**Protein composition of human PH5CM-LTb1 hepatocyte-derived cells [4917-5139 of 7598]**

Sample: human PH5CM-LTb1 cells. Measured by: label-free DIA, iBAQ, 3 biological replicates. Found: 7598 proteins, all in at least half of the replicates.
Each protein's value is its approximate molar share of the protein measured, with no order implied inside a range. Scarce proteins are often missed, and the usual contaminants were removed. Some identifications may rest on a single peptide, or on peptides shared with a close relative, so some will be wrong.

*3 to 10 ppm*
ABL2 (Tyrosine-protein kinase ABL2)
ACOX3 (Peroxisomal acyl-coenzyme A oxidase 3)
ADPGK (ADP-dependent glucokinase)
AGAP3 (Arf-GAP with GTPase, ANK repeat and PH domain-containing protein 3)
AGO1 (Protein argonaute-1)
AGRN (Agrin)
AHR (Aryl hydrocarbon receptor)
AKT3 (RAC-gamma serine/threonine-protein kinase)
ALAS1 (5-aminolevulinate synthase, non-specific, mitochondrial)
ALG12 (Dol-P-Man:Man(7)GlcNAc(2)-PP-Dol alpha-1,6-mannosyltransferase)
ALG9 (Alpha-1,2-mannosyltransferase ALG9)
AMMECR1 (Nuclear protein AMMECR1)
AMZ2 (Archaemetzincin-2)
ANAPC2 (Anaphase-promoting complex subunit 2)
ANAPC4 (Anaphase-promoting complex subunit 4)
AP4E1 (AP-4 complex subunit epsilon-1)
APIP (Methylthioribulose-1-phosphate dehydratase)
APPL2 (DCC-interacting protein 13-beta)
ARFRP1 (ADP-ribosylation factor-related protein 1)
ARHGEF12 (Rho guanine nucleotide exchange factor 12)
ARID2 (AT-rich interactive domain-containing protein 2)
ATF7IP (Activating transcription factor 7-interacting protein 1)
ATP2C1 (Calcium-transporting ATPase type 2C member 1)
ATPAF2 (ATP synthase mitochondrial F1 complex assembly factor 2)
ATRX (Transcriptional regulator ATRX)
BIRC6 (Dual E2 ubiquitin-conjugating enzyme/E3 ubiquitin-protein ligase BIRC6)
BOD1L1 (Biorientation of chromosomes in cell division protein 1-like 1)
BOLA1 (BolA-like protein 1)
C15orf40 (UPF0235 protein C15orf40)
C1orf50 (Uncharacterized protein C1orf50)
C9orf50 (Uncharacterized protein C9orf50)
CADM1 (Cell adhesion molecule 1)
CADM4 (Cell adhesion molecule 4)
CALCOCO2 (Calcium-binding and coiled-coil domain-containing protein 2)
CAMKK1 (Calcium/calmodulin-dependent protein kinase kinase 1)
CAMLG (Guided entry of tail-anchored proteins factor CAMLG)
CASK (Peripheral plasma membrane protein CASK)
CASKIN2 (Caskin-2)
CBX6 (Chromobox protein homolog 6)
CD46 (Membrane cofactor protein)
CD55 (Complement decay-accelerating factor)
CDA (Cytidine deaminase)
CDC25C (M-phase inducer phosphatase 3)
CDKN1A (Cyclin-dependent kinase inhibitor 1)
CDYL (Chromodomain Y-like protein)
CENPC (Centromere protein C)
CERT1 (Ceramide transfer protein)
CKAP2L (Cytoskeleton-associated protein 2-like)
CLTRN (Collectrin)
CMBL (Carboxymethylenebutenolidase homolog)
CNOT10 (CCR4-NOT transcription complex subunit 10)
CNOT11 (CCR4-NOT transcription complex subunit 11)
COA4 (Cytochrome c oxidase assembly factor 4 homolog, mitochondrial)
COG3 (Conserved oligomeric Golgi complex subunit 3)
COL6A1 (Collagen alpha-1(VI) chain)
CSNK1E (Casein kinase I isoform epsilon)
DCAF11 (DDB1- and CUL4-associated factor 11)
DDX43 (Probable ATP-dependent RNA helicase DDX43)
DDX55 (ATP-dependent RNA helicase DDX55)
DGKA (Diacylglycerol kinase alpha)
DHTKD1 (2-oxoadipate dehydrogenase complex component E1)
DHX35 (Probable ATP-dependent RNA helicase DHX35)
DNAJB14 (DnaJ homolog subfamily B member 14)
DSG2 (Desmoglein-2)
DZIP1 (Cilium assembly protein DZIP1)
EEF2K (Eukaryotic elongation factor 2 kinase)
EIF4ENIF1 (Eukaryotic translation initiation factor 4E transporter)
ELOVL7 (Very long chain fatty acid elongase 7)
EP400 (E1A-binding protein p400)
ERCC4 (DNA repair endonuclease XPF)
ERG28 (Ergosterol biosynthetic protein 28 homolog)
ETV3 (ETS translocation variant 3)
EZH2 (Histone-lysine N-methyltransferase EZH2)
F13A1 (Coagulation factor XIII A chain)
FAIM (Fas apoptotic inhibitory molecule 1)
FAM111A (Serine protease FAM111A)
FBXO28 (F-box only protein 28)
FCRLB (Fc receptor-like B)
FERMT1 (Fermitin family homolog 1)
FIBP (Acidic fibroblast growth factor intracellular-binding protein)
FLCN (Folliculin)
FLVCR1 (Choline/ethanolamine transporter FLVCR1)
FNBP1L (Formin-binding protein 1-like)
FRA10AC1 (Protein FRA10AC1)
GALK2 (N-acetylgalactosamine kinase)
GCC1 (GRIP and coiled-coil domain-containing protein 1)
GET1 (Guided entry of tail-anchored proteins factor 1)
GGCX (Vitamin K-dependent gamma-carboxylase)
GLCCI1 (Glucocorticoid-induced transcript 1 protein)
GNA12 (Guanine nucleotide-binding protein subunit alpha-12)
GOLGA1 (Golgin subfamily A member 1)
GPC1 (Glypican-1)
HCFC2 (Host cell factor 2)
HSPB8 (Heat shock protein beta-8)
IGF1R (Insulin-like growth factor 1 receptor)
INTS6 (Integrator complex subunit 6)
INTS8 (Integrator complex subunit 8)
IPO11 (Importin-11)
ISOC2 (Isochorismatase domain-containing protein 2)
ITGAE (Integrin alpha-E)
KIF1B (Kinesin-like protein KIF1B)
LIX1L (LIX1-like protein)
LRCH1 (Leucine-rich repeat and calponin homology domain-containing protein 1)
LRRC42 (Leucine-rich repeat-containing protein 42)
MAD2L1BP (MAD2L1-binding protein)
MAPK8IP3 (C-Jun-amino-terminal kinase-interacting protein 3)
MCM10 (Protein MCM10 homolog)
MCM3AP (Germinal-center associated nuclear protein)
MIB2 (E3 ubiquitin-protein ligase MIB2)
MICB (MHC class I polypeptide-related sequence B)
MICU2 (Calcium uptake protein 2, mitochondrial)
MIDEAS (Mitotic deacetylase-associated SANT domain protein)
MIER1 (Mesoderm induction early response protein 1)
MIOS (GATOR2 complex protein MIOS)
MLLT1 (Protein ENL)
MPP2 (MAGUK p55 subfamily member 2)
MSMO1 (Methylsterol monooxygenase 1)
MT-CO3 (Cytochrome c oxidase subunit 3)
MTX3 (Metaxin-3)
MYO5A (Unconventional myosin-Va)
NAGA (Alpha-N-acetylgalactosaminidase)
NCAPD3 (Condensin-2 complex subunit D3)
NDUFAF7 (Protein arginine methyltransferase NDUFAF7, mitochondrial)
NFAT5 (Nuclear factor of activated T-cells 5)
NHSL3 (NHS-like protein 3)
NIPBL (Nipped-B-like protein)
NOTCH2 (Neurogenic locus notch homolog protein 2)
NRBF2 (Nuclear receptor-binding factor 2)
NUDT12 (NAD-capped RNA hydrolase NUDT12)
OPA3 (Optic atrophy 3 protein)
OS9 (Protein OS-9)
OXR1 (Oxidation resistance protein 1)
PANK2 (Pantothenate kinase 2, mitochondrial)
PARG (Poly(ADP-ribose) glycohydrolase)
PBX2 (Pre-B-cell leukemia transcription factor 2)
PCBD2 (Pterin-4-alpha-carbinolamine dehydratase 2)
PCIF1 (mRNA (2'-O-methyladenosine-N(6)-)-methyltransferase)
PDK3 ([Pyruvate dehydrogenase (acetyl-transferring)] kinase isozyme 3, mitochondrial)
PHACTR4 (Phosphatase and actin regulator 4)
PHC3 (Polyhomeotic-like protein 3)
PHIP (PH-interacting protein)
PLEKHA5 (Pleckstrin homology domain-containing family A member 5)
PMS2 (Mismatch repair endonuclease PMS2)
PNKP (Bifunctional polynucleotide phosphatase/kinase)
POLB (DNA polymerase beta)
POLR2M (DNA-directed RNA polymerase II subunit GRINL1A)
PPP2R5B (Serine/threonine-protein phosphatase 2A 56 kDa regulatory subunit beta isoform)
PRRC2B (Protein PRRC2B)
PSEN1 (Presenilin-1)
PSMC3IP (Homologous-pairing protein 2 homolog)
PYGO2 (Pygopus homolog 2)
RAD54B (DNA repair and recombination protein RAD54B)
RAI1 (Retinoic acid-induced protein 1)
RALBP1 (RalA-binding protein 1)
RCCD1 (RCC1 domain-containing protein 1)
REPS1 (RalBP1-associated Eps domain-containing protein 1)
RGS19 (Regulator of G-protein signaling 19)
RNF11 (RING finger protein 11)
RNF167 (E3 ubiquitin-protein ligase RNF167)
RNF220 (E3 ubiquitin-protein ligase RNF220)
RPL22L1 (Ribosomal protein eL22-like)
RPP40 (Ribonuclease P protein subunit p40)
RPS6KB1 (Ribosomal protein S6 kinase beta-1)
RSRC1 (Serine/Arginine-related protein 53)
RXRA (Retinoic acid receptor RXR-alpha)
SAP30L (Histone deacetylase complex subunit SAP30L)
SDF2 (Stromal cell-derived factor 2)
SEL1L (Protein sel-1 homolog 1)
SH3RF1 (E3 ubiquitin-protein ligase SH3RF1)
SLC12A2 (Solute carrier family 12 member 2)
SLC35F6 (Solute carrier family 35 member F6)
SMAD5 (Mothers against decapentaplegic homolog 5)
SMARCD3 (SWI/SNF-related matrix-associated actin-dependent regulator of chromatin subfamily D member 3)
SMG7 (Nonsense-mediated mRNA decay factor SMG7)
SMIM12 (Small integral membrane protein 12)
SP3 (Transcription factor Sp3)
SPTY2D1 (Protein SPT2 homolog)
SRSF4 (Serine/arginine-rich splicing factor 4)
STARD10 (START domain-containing protein 10)
STARD3NL (STARD3 N-terminal-like protein)
STK38L (Serine/threonine-protein kinase 38-like)
SYP (Synaptophysin)
TACC2 (Transforming acidic coiled-coil-containing protein 2)
TADA1 (Transcriptional adapter 1)
TADA3 (Transcriptional adapter 3)
TBC1D22A (TBC1 domain family member 22A)
TBC1D2B (TBC1 domain family member 2B)
TBC1D4 (TBC1 domain family member 4)
TBP (TATA-box-binding protein)
TEDC1 (Tubulin epsilon and delta complex protein 1)
TFAP4 (Transcription factor AP-4)
TFDP1 (Transcription factor Dp-1)
THY1 (Thy-1 membrane glycoprotein)
TIPIN (TIMELESS-interacting protein)
TLE5 (TLE family member 5)
TMEM50B (Transmembrane protein 50B)
TMEM68 (DGAT1/2-independent enzyme synthesizing storage lipids)
TRIM16 (Tripartite motif-containing protein 16)
TRIM65 (E3 ubiquitin-protein ligase TRIM65)
TRNAU1AP (tRNA selenocysteine 1-associated protein 1)
TTL (Tubulin--tyrosine ligase)
TUBB2B (Tubulin beta-2B chain)
TUBGCP4 (Gamma-tubulin complex component 4)
TWSG1 (Twisted gastrulation protein homolog 1)
UBAC1 (Ubiquitin-associated domain-containing protein 1)
UBE2B (Ubiquitin-conjugating enzyme E2 B)
UEVLD (Ubiquitin-conjugating enzyme E2 variant 3)
UHRF2 (E3 ubiquitin-protein ligase UHRF2)
UQCC4 (Ubiquinol-cytochrome c reductase complex assembly factor 4)
USP13 (Ubiquitin carboxyl-terminal hydrolase 13)
VMP1 (Vacuole membrane protein 1)
VPS13C (Intermembrane lipid transfer protein VPS13C)
VPS35L (VPS35 endosomal protein-sorting factor-like)
VPS37A (Vacuolar protein sorting-associated protein 37A)
VTI1A (Vesicle transport through interaction with t-SNAREs homolog 1A)
WIZ (Protein Wiz)
ZBTB10 (Zinc finger and BTB domain-containing protein 10)
ZC3H13 (Zinc finger CCCH domain-containing protein 13)
ZFTRAF1 (Zinc finger TRAF-type-containing protein 1)
ZMYM2 (Zinc finger MYM-type protein 2)
ZMYM4 (Zinc finger MYM-type protein 4)
ZMYND8 (MYND-type zinc finger-containing chromatin reader ZMYND8)
ZNF330 (Zinc finger protein 330)